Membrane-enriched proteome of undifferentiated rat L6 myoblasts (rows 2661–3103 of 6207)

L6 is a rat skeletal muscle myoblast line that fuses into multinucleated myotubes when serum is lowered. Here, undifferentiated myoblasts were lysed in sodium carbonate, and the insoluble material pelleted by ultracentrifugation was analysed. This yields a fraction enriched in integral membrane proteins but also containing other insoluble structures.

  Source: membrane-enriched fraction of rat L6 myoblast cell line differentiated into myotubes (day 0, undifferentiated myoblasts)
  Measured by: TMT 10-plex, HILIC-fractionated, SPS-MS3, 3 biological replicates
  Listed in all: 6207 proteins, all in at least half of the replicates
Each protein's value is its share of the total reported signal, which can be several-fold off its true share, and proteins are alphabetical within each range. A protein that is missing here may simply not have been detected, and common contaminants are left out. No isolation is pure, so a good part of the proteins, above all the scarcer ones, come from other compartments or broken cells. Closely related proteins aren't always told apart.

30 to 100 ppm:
  Abcf3
  Abhd17a
  Abhd17b
  Abi1
  Acaa2
  Acadsb
  Acox3
  Acsf2
  Actl6a
  Actr1b
  Adck5
  Agfg1
  Agpat1
  Ak1
  Ak3
  Alg9
  Anapc5
  Anapc7
  Ankmy2
  Anxa11
  Anxa7
  Apeh
  Aph1a
  Arfgef2
  Arhgap10
  Arhgef12
  Arih1
  Asns
  Atp13a2
  Atp2a1
  Atp5if1
  Atp5mf
  Atp5pf
  Atp6ap1
  Atp6v1c1
  Atp6v1d
  Atp8b2
  Atraid
  B4galt4
  Bcar1
  Bckdha
  Bet1
  Blvrb
  Bok
  Brcc3
  Bud31
  Bzw1
  C1qbp
  Cacna1s
  Cacybp
  Camk2g
  Cap2
  Cbfb
  Ccdc126
  Ccdc127
  Ccdc137
  Ccny
  Cdc16
  Cdc23
  Cdc27
  Cdca8
  Celf1
  Cep131
  Chd8
  Chmp2a
  Chrnb1
  Chst3
  Cisd3
  Clint1
  Clip1
  Clpp
  Clpx
  Coa3
  Cog8
  Cope
  Cops2
  Cpsf3
  Creb3l1
  Crk
  Crnkl1
  Ctdsp1
  Cyp2u1
  Dap3
  Dcaf8
  Ddrgk1
  Ddx20
  Ddx49
  Dek
  Dgat1
  Dgka
  Dhx32
  Dhx36
  Dis3
  Dmxl1
  Dnajb1
  Dnajc14
  Dnmbp
  Dnmt3a
  Dpm3
  Drg2
  Dus3l
  Echs1
  Eci3
  Edem3
  Eed
  Eef1b2
  Ei24
  Eif1a
  Eif2a
  Eif2ak2
  Eif2b3
  Eif4b
  Eif4g3
  Elob
  Elovl1
  Elp2
  Emc10
  Eml2
  Eno3
  Erc1
  Esd
  Evi5
  Exoc1
  Exoc6b
  Fam160b1
  Fam207a
  Fbxo6
  Fen1
  Fhl1
  Fkbp11
  Fkbp3
  Fmnl3
  Frrs1
  Fstl1
  Fto
  G6pc3
  Gabarapl2
  Gbp2
  Gda
  Gemin4
  Gga2
  Ghdc
  Gls
  Gopc
  Gpd1l
  Gphn
  Gpt2
  Gramd1a
  Gsk3b
  Gyg1
  Gys1
  H1-4
  Hacl1
  Heatr6
  Hectd3
  Hint1
  Hmox1
  Hnrnpdl
  Hsd3b7
  Hspa14
  Htatip2
  Icam1
  ifitm3
  Ikbkb
  Inpp4b
  Ipo13
  Irf2bp1
  Ist1
  Itch
  Kdelc1
  Kdelr1
  Kif1bp
  Kif7
  Kmt2a
  Kmt2d
  Lamp2
  Larp7
  Lars2
  Letmd1
  Lgals3bp
  Lgmn
  Lgr4
  Lig3
  Lims1
  LOC100359687
  LOC100363915
  LOC100912618
  LOC102556347
  LOC103689982
  LOC679811
  Lonp2
  Loxl1
  Loxl3
  Lrig2
  Lrp10
  Lrrc1
  Lrrc57
  Lsm14b
  Lss
  Ltbp3
  Lysmd3
  Map3k4
  March5
  Mblac2
  Mboat1
  Mboat2
  Mcm3ap
  Mcmbp
  Memo1
  Mettl16
  Mgst1
  Micu1
  Mmgt1
  Mpdz
  Mrpl10
  Mrpl19
  Mrpl22
  Mrpl3
  Mrpl47
  Mrps18b
  Mrps24
  Mrps28
  Mrps33
  Mrps6
  Mrps9
  Mul1
  Mydgf
  Myl4
  Mypn
  Nans
  Nat10
  Ncapd3
  Ncdn
  Ncstn
  Ndfip2
  Ndrg1
  Ndufc2
  Nek7
  Nexn
  Nf2
  Nfix
  Nfkb2
  Ninj1
  Nmral1
  Nolc1
  Nop10
  Nos1ap
  Npc2
  Nrd1
  Nsa2
  Nudcd2
  Numb
  Numbl
  Nup35
  Nup88
  Olfml3
  Osbpl9
  Osgep
  Ostm1
  Oxsr1
  Paqr4
  Parn
  Parp12
  Pcdhb15
  Pcm1
  Pcnx1
  Pdap1
  Pdcd6
  Pde8a
  Pdhx
  Pea15
  Pet100
  Pex1
  Pex12
  Pgls
  Phf10
  Phkb
  Phldb1
  Pigw
  Pigx
  Pik3r4
  Pitpna
  Pld2
  Plrg1
  Pno1
  Pnp
  Pofut1
  Pofut2
  Poldip2
  Polr2e
  Pop7
  Ppfia1
  Ppme1
  Ppp1r21
  Ppp6c
  Ppp6r1
  Prdx3
  Prdx6
  Prkra
  Prp4k
  Prrc1
  Psmd4
  Ptk2
  Ptpn21
  Rab27a
  Rab3a
  Rab43
  Rabggta
  Rad50
  Ralgapb
  Ranbp1
  Rap2b
  Rars2
  Rbm25l1
  Rbm4
  Rcc1
  Reep4
  Rfc2
  Rfc3
  RGD1304704
  RGD1307235
  RGD1308428
  RGD1311747
  Rgs19
  Rnf20
  Rngtt
  Rpl27
  Rpl30
  Rplp2
  Rps28
  Rps29
  Rps6ka4
  RT1-A1
  Rtn2
  Ruvbl1
  S100a4
  Safb
  Sar1b
  Sarnp
  Sbf2
  Scara5
  Sdf2l1
  Seh1l
  Sema3b
  Serinc1
  Sf3a2
  Sf3a3
  Sf3b4
  Sgta
  Sh2b1
  Sh3glb1
  Shmt1
  Sin3a
  Skiv2l2
  Slc20a1
  Slc23a2
  Slc25a22
  Slc25a25
  Slc25a40
  Slc27a3
  Slc30a1
  Slc35e1
  Slc38a7
  Slc39a13
  Slc6a8
  Slc6a9
  Slc9a1
  Slco3a1
  Slit2
  Smarcad1
  Smarcc1
  Snrpa
  Snx17
  Snx2
  Sod2
  Soga1
  Spats2
  Specc1l
  Spns1
  Spred2
  Srfbp1
  Srpk2
  Srsf10
  Sspn
  Ssr3
  St3gal4
  St6galnac4
  Stat2
  Stub1
  Stx3
  Stxbp6
  Sympk
  Syngr2
  Tapbpl
  Tbca
  Tcf25
  Tmbim1
  Tmed5
  Tmem126a
  Tmem134
  Tmem237
  Tmem259
  Tmem261
  Tmod3
  Tmub1
  Tnnt2
  Tor1a
  Tpmt
  Tpst2
  Tradd
  Trappc5
  Trmt10c
  Tsg101
  Tsku
  Tspan9
  Tubb5
  Tubgcp3
  Tvp23b
  U2af2
  Uba5
  Uba6
  Ube2j2
  Ube3b
  Uqcc1
  Usp20
  Usp28
  Usp39
  Utp18
  Utp23
  Vac14
  Vamp3
  Vmp1
  Vps26a
  Vps51
  Vsig10
  Wapl
  Wdr3
  Xylt2
  Zc3h7b
  Zdhhc7
  Zfyve1
  Zfyve27
  Zyg11b